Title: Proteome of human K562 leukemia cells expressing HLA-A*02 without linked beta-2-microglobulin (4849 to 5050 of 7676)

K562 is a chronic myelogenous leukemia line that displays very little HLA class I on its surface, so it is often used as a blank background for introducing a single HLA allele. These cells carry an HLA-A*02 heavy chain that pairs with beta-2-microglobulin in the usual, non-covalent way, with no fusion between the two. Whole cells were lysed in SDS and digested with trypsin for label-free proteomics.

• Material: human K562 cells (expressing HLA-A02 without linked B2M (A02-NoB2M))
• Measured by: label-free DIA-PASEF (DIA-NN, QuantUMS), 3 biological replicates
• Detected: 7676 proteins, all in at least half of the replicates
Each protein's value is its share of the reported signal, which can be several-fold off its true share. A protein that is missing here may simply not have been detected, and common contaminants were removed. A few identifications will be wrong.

rank,gene,protein id,name,share (ppm)
4849,NRBF2,Q96F24,Nuclear receptor-binding factor 2,21
4850,PDCD2,Q16342,Programmed cell death protein 2,21
4851,NEPRO,Q6NW34,Nucleolus and neural progenitor protein,21
4852,PPCDC,Q96CD2,Phosphopantothenoylcysteine decarboxylase,21
4853,MIEF1,Q9NQG6,Mitochondrial dynamics protein MIEF1,21
4854,IP6K1,Q92551,Inositol hexakisphosphate kinase 1,21
4855,INTS12,Q96CB8,Integrator complex subunit 12,21
4856,MTMR12,Q9C0I1,Myotubularin-related protein 12,21
4857,JMJD1C,Q15652,Probable JmjC domain-containing histone demethylation protein 2C,21
4858,NBEAL2,Q6ZNJ1,Neurobeachin-like protein 2,21
4859,STAM2,O75886,Signal transducing adapter molecule 2,21
4860,MLYCD,O95822,"Malonyl-CoA decarboxylase, mitochondrial",21
4861,MON1B,Q7L1V2,Vacuolar fusion protein MON1 homolog B,21
4862,DGKZ,Q13574,Diacylglycerol kinase zeta,21
4863,ECT2,Q9H8V3,Protein ECT2,21
4864,DTWD2,Q8NBA8,tRNA-uridine aminocarboxypropyltransferase 2,21
4865,CBR4,Q8N4T8,3-oxoacyl-[acyl-carrier-protein] reductase,21
4866,ZNF106,Q9H2Y7,Zinc finger protein 106,21
4867,DHX33,Q9H6R0,ATP-dependent RNA helicase DHX33,21
4868,OSBPL2,Q9H1P3,Oxysterol-binding protein-related protein 2,21
4869,RYBP,Q8N488,RING1 and YY1-binding protein,21
4870,TYW1,Q9NV66,S-adenosyl-L-methionine-dependent tRNA 4-demethylwyosine synthase TYW1,21
4871,S100A6,P06703,Protein S100-A6,21
4872,PPP6R2,O75170,Serine/threonine-protein phosphatase 6 regulatory subunit 2,21
4873,MARS2,Q96GW9,"Methionine--tRNA ligase, mitochondrial",21
4874,TCP11L1,Q9NUJ3,T-complex protein 11-like protein 1,21
4875,TTC17,Q96AE7,Tetratricopeptide repeat protein 17,21
4876,SAGE1,Q9NXZ1,Sarcoma antigen 1,21
4877,DUSP9,Q99956,Dual specificity protein phosphatase 9,21
4878,ALG13,Q9NP73,UDP-N-acetylglucosamine transferase subunit ALG13,21
4879,ZCRB1,Q8TBF4,Zinc finger CCHC-type and RNA-binding motif-containing protein 1,21
4880,SPICE1,Q8N0Z3,Spindle and centriole-associated protein 1,21
4881,GEMIN8,Q9NWZ8,Gem-associated protein 8,21
4882,MITD1,Q8WV92,MIT domain-containing protein 1,21
4883,LUZP1,Q86V48,Leucine zipper protein 1,21
4884,LETMD1,Q6P1Q0,LETM1 domain-containing protein 1,21
4885,GATB,O75879,"Glutamyl-tRNA(Gln) amidotransferase subunit B, mitochondrial",21
4886,TXNL4B,Q9NX01,Thioredoxin-like protein 4B,21
4887,SEPSECS,Q9HD40,O-phosphoseryl-tRNA(Sec) selenium transferase,21
4888,INPP5B,P32019,"Type II inositol 1,4,5-trisphosphate 5-phosphatase",21
4889,SLC39A14,Q15043,Metal cation symporter ZIP14,21
4890,GLRX2,Q9NS18,"Glutaredoxin-2, mitochondrial",21
4891,TRIM59,Q8IWR1,Tripartite motif-containing protein 59,21
4892,SIDT2,Q8NBJ9,SID1 transmembrane family member 2,21
4893,SPTY2D1,Q68D10,Protein SPT2 homolog,21
4894,BPHL,Q86WA6,Serine hydrolase BPHL,21
4895,STK25,O00506,Serine/threonine-protein kinase 25,21
4896,ATG16L1,Q676U5,Autophagy-related protein 16-1,21
4897,FNDC3A,Q9Y2H6,Fibronectin type-III domain-containing protein 3A,21
4898,RAF1,P04049,RAF proto-oncogene serine/threonine-protein kinase,21
4899,BLOC1S1,P78537,Biogenesis of lysosome-related organelles complex 1 subunit 1,21
4900,ZNF827,Q17R98,Zinc finger protein 827,21
4901,ILVBL,A1L0T0,2-hydroxyacyl-CoA lyase 2,21
4902,TOR3A,Q9H497,Torsin-3A,21
4903,ZSWIM8,A7E2V4,Zinc finger SWIM domain-containing protein 8,21
4904,KIAA1191,Q96A73,Putative monooxygenase p33MONOX,21
4905,GOLGA5,Q8TBA6,Golgin subfamily A member 5,21
4906,WBP4,O75554,WW domain-binding protein 4,21
4907,ERC1,Q8IUD2,ELKS/Rab6-interacting/CAST family member 1,21
4908,HSCB,Q8IWL3,Iron-sulfur cluster co-chaperone protein HscB,21
4909,HSPA13,P48723,Heat shock 70 kDa protein 13,21
4910,SIGMAR1,Q99720,Sigma non-opioid intracellular receptor 1,21
4911,ELF2,Q15723,ETS-related transcription factor Elf-2,21
4912,SLC30A1,Q9Y6M5,Proton-coupled zinc antiporter SLC30A1,21
4913,DIAPH3,Q9NSV4,Protein diaphanous homolog 3,21
4914,HDAC7,Q8WUI4,Histone deacetylase 7,21
4915,MBOAT2,Q6ZWT7,Membrane-bound glycerophospholipid O-acyltransferase 2,21
4916,DONSON,Q9NYP3,Protein downstream neighbor of Son,21
4917,RPP25,Q9BUL9,Ribonuclease P protein subunit p25,21
4918,WASH3P/WASH2P,C4AMC7,Putative WAS protein family homolog 3,21
4919,NANP,Q8TBE9,N-acylneuraminate-9-phosphatase,21
4920,SYVN1,Q86TM6,E3 ubiquitin-protein ligase synoviolin,21
4921,METTL26,Q96S19,Methyltransferase-like 26,20
4922,RABGEF1,Q9UJ41,Rab5 GDP/GTP exchange factor,20
4923,HSP90AA4P,Q58FG1,Putative heat shock protein HSP 90-alpha A4,20
4924,ARHGAP11A,Q6P4F7,Rho GTPase-activating protein 11A,20
4925,TP53BP2,Q13625,Apoptosis-stimulating of p53 protein 2,20
4926,SPIN1,Q9Y657,Spindlin-1,20
4927,HARS2,P49590,"Histidine--tRNA ligase, mitochondrial",20
4928,GALNT1,Q10472,Polypeptide N-acetylgalactosaminyltransferase 1,20
4929,E2F4,Q16254,Transcription factor E2F4,20
4930,STON2,Q8WXE9,Stonin-2,20
4931,ASRGL1,Q7L266,Isoaspartyl peptidase/L-asparaginase,20
4932,CCDC174,Q6PII3,Coiled-coil domain-containing protein 174,20
4933,INTS6L,Q5JSJ4,Integrator complex subunit 6-like,20
4934,HELLS,Q9NRZ9,Lymphoid-specific helicase,20
4935,MUL1,Q969V5,Mitochondrial ubiquitin ligase activator of NFKB 1,20
4936,DOK3,Q7L591,Docking protein 3,20
4937,CPTP,Q5TA50,Ceramide-1-phosphate transfer protein,20
4938,SYF2,O95926,Pre-mRNA-splicing factor SYF2,20
4939,PIKFYVE,Q9Y2I7,1-phosphatidylinositol 3-phosphate 5-kinase,20
4940,COA7,Q96BR5,Cytochrome c oxidase assembly factor 7,20
4941,CWC25,Q9NXE8,Pre-mRNA-splicing factor CWC25 homolog,20
4942,AKAP1,Q92667,"A-kinase anchor protein 1, mitochondrial",20
4943,ARHGAP25,P42331,Rho GTPase-activating protein 25,20
4944,PEX5,P50542,Peroxisomal targeting signal 1 receptor,20
4945,RASA3,Q14644,Ras GTPase-activating protein 3,20
4946,PYCR3,Q53H96,Pyrroline-5-carboxylate reductase 3,20
4947,C5orf24,Q7Z6I8,UPF0461 protein C5orf24,20
4948,DYNLL2,Q96FJ2,"Dynein light chain 2, cytoplasmic",20
4949,PAGE1,O75459,P antigen family member 1,20
4950,MTMR6,Q9Y217,"Phosphatidylinositol-3,5-bisphosphate 3-phosphatase MTMR6",20
4951,GAN,Q9H2C0,Gigaxonin,20
4952,AIF1L,Q9BQI0,Allograft inflammatory factor 1-like,20
4953,CALCOCO2,Q13137,Calcium-binding and coiled-coil domain-containing protein 2,20
4954,TFEB,P19484,Transcription factor EB,20
4955,LYSMD3,Q7Z3D4,LysM and putative peptidoglycan-binding domain-containing protein 3,20
4956,SMAD2,Q15796,Mothers against decapentaplegic homolog 2,20
4957,VPS72,Q15906,Vacuolar protein sorting-associated protein 72 homolog,20
4958,MOB2,Q70IA6,MOB kinase activator 2,20
4959,TMEM63A,O94886,Mechanosensitive cation channel TMEM63A,20
4960,NDE1,Q9NXR1,Nuclear distribution protein nudE homolog 1,20
4961,RAD17,O75943,Cell cycle checkpoint protein RAD17,20
4962,HOMER1,Q86YM7,Homer protein homolog 1,20
4963,CDC37L1,Q7L3B6,Hsp90 co-chaperone Cdc37-like 1,20
4964,POP5,Q969H6,Ribonuclease P/MRP protein subunit POP5,20
4965,HECTD1,Q9ULT8,E3 ubiquitin-protein ligase HECTD1,20
4966,INTS6,Q9UL03,Integrator complex subunit 6,20
4967,AAK1,Q2M2I8,AP2-associated protein kinase 1,20
4968,NMRAL1,Q9HBL8,NmrA-like family domain-containing protein 1,20
4969,ZFP36L2,P47974,mRNA decay activator protein ZFP36L2,20
4970,CABIN1,Q9Y6J0,Calcineurin-binding protein cabin-1,20
4971,STXBP4,Q6ZWJ1,Syntaxin-binding protein 4,20
4972,ALG2,Q9H553,"Alpha-1,3/1,6-mannosyltransferase ALG2",20
4973,RAPGEF2,Q9Y4G8,Rap guanine nucleotide exchange factor 2,20
4974,PEX1,O43933,Peroxisomal ATPase PEX1,20
4975,SCLY,Q96I15,Selenocysteine lyase,20
4976,TAF5L,O75529,TAF5-like RNA polymerase II p300/CBP-associated factor-associated factor 65 kDa subunit 5L,20
4977,ORMDL1,Q9P0S3,ORM1-like protein 1,20
4978,PEX3,P56589,Peroxisomal biogenesis factor 3,20
4979,PFKFB4,Q16877,"6-phosphofructo-2-kinase/fructose-2,6-bisphosphatase 4",20
4980,CCDC90B,Q9GZT6,"Coiled-coil domain-containing protein 90B, mitochondrial",20
4981,BRD8,Q9H0E9,Bromodomain-containing protein 8,20
4982,AIF1,P55008,Allograft inflammatory factor 1,20
4983,SLC25A30,Q5SVS4,Kidney mitochondrial carrier protein 1,20
4984,TAF5,Q15542,Transcription initiation factor TFIID subunit 5,20
4985,EP400P1,Q6ZTU2,Putative EP400-like protein,20
4986,FHL2,Q14192,Four and a half LIM domains protein 2,20
4987,SLC38A1,Q9H2H9,Sodium-coupled neutral amino acid symporter 1,20
4988,MED11,Q9P086,Mediator of RNA polymerase II transcription subunit 11,20
4989,SPPL2B,Q8TCT7,Signal peptide peptidase-like 2B,20
4990,RNF5,Q99942,E3 ubiquitin-protein ligase RNF5,20
4991,CHFR,Q96EP1,E3 ubiquitin-protein ligase CHFR,20
4992,UQCC3,Q6UW78,Ubiquinol-cytochrome-c reductase complex assembly factor 3,20
4993,LLGL1,Q15334,Lethal(2) giant larvae protein homolog 1,20
4994,SOS1,Q07889,Son of sevenless homolog 1,20
4995,SAP30,O75446,Histone deacetylase complex subunit SAP30,20
4996,NOL12,Q9UGY1,Nucleolar protein 12,20
4997,MLST8,Q9BVC4,Target of rapamycin complex subunit LST8,20
4998,PEX26,Q7Z412,Peroxisome assembly protein 26,20
4999,SMAD4,Q13485,Mothers against decapentaplegic homolog 4,20
5000,DUSP3,P51452,Dual specificity protein phosphatase 3,20
5001,NFKB2,Q00653,Nuclear factor NF-kappa-B p100 subunit,20
5002,HSD17B8,Q92506,(3R)-3-hydroxyacyl-CoA dehydrogenase,20
5003,ETFRF1,Q6IPR1,Electron transfer flavoprotein regulatory factor 1,20
5004,CPD,O75976,Carboxypeptidase D,20
5005,OTUD4,Q01804,OTU domain-containing protein 4,20
5006,PRXL2B,Q8TBF2,Prostamide/prostaglandin F synthase,20
5007,CASC3,O15234,Protein CASC3,20
5008,FAM91A1,Q658Y4,Protein FAM91A1,20
5009,RAB12,Q6IQ22,Ras-related protein Rab-12,20
5010,MCUR1,Q96AQ8,Mitochondrial calcium uniporter regulator 1,20
5011,C1D,Q13901,Nuclear nucleic acid-binding protein C1D,20
5012,METTL21A,Q8WXB1,Protein N-lysine methyltransferase METTL21A,20
5013,ST3GAL2,Q16842,"CMP-N-acetylneuraminate-beta-galactosamide-alpha-2,3-sialyltransferase 2",20
5014,SLC4A2,P04920,Anion exchange protein 2,20
5015,ING2,Q9H160,Inhibitor of growth protein 2,20
5016,DNTTIP1,Q9H147,Deoxynucleotidyltransferase terminal-interacting protein 1,20
5017,AKAP17A,Q02040,A-kinase anchor protein 17A,20
5018,ABCA3,Q99758,Phospholipid-transporting ATPase ABCA3,20
5019,RILPL1,Q5EBL4,RILP-like protein 1,20
5020,PUS7L,Q9H0K6,Pseudouridylate synthase PUS7L,20
5021,GGA1,Q9UJY5,ADP-ribosylation factor-binding protein GGA1,20
5022,MED9,Q9NWA0,Mediator of RNA polymerase II transcription subunit 9,20
5023,IRAK4,Q9NWZ3,Interleukin-1 receptor-associated kinase 4,20
5024,SENP1,Q9P0U3,Sentrin-specific protease 1,20
5025,LAGE3,Q14657,EKC/KEOPS complex subunit LAGE3,20
5026,UCKL1,Q9NWZ5,Uridine-cytidine kinase-like 1,19
5027,NRGN,Q92686,Neurogranin,19
5028,ALG11,Q2TAA5,"GDP-Man:Man(3)GlcNAc(2)-PP-Dol alpha-1,2-mannosyltransferase",19
5029,ZHX1,Q9UKY1,Zinc fingers and homeoboxes protein 1,19
5030,POLR3K,Q9Y2Y1,DNA-directed RNA polymerase III subunit RPC10,19
5031,STK11,Q15831,Serine/threonine-protein kinase STK11,19
5032,RNF123,Q5XPI4,E3 ubiquitin-protein ligase RNF123,19
5033,COX18,Q8N8Q8,"Cytochrome c oxidase assembly protein COX18, mitochondrial",19
5034,MEF2C,Q06413,Myocyte-specific enhancer factor 2C,19
5035,ACSF2,Q96CM8,"Medium-chain acyl-CoA ligase ACSF2, mitochondrial",19
5036,RRP36,Q96EU6,Ribosomal RNA processing protein 36 homolog,19
5037,UBN1,Q9NPG3,Ubinuclein-1,19
5038,CASTOR2,A6NHX0,Cytosolic arginine sensor for mTORC1 subunit 2,19
5039,DCAF11,Q8TEB1,DDB1- and CUL4-associated factor 11,19
5040,TOP3A,Q13472,DNA topoisomerase 3-alpha,19
5041,BAK1,Q16611,Bcl-2 homologous antagonist/killer,19
5042,UTP23,Q9BRU9,rRNA-processing protein UTP23 homolog,19
5043,ABL2,P42684,Tyrosine-protein kinase ABL2,19
5044,PECAM1,P16284,Platelet endothelial cell adhesion molecule,19
5045,VPS37A,Q8NEZ2,Vacuolar protein sorting-associated protein 37A,19
5046,RINL,Q6ZS11,Ras and Rab interactor-like protein,19
5047,BCAR1,P56945,Breast cancer anti-estrogen resistance protein 1,19
5048,KIF21A,Q7Z4S6,Kinesin-like protein KIF21A,19
5049,MIS18A,Q9NYP9,Protein Mis18-alpha,19
5050,NHERF2,Q15599,Na(+)/H(+) exchange regulatory cofactor NHE-RF2,19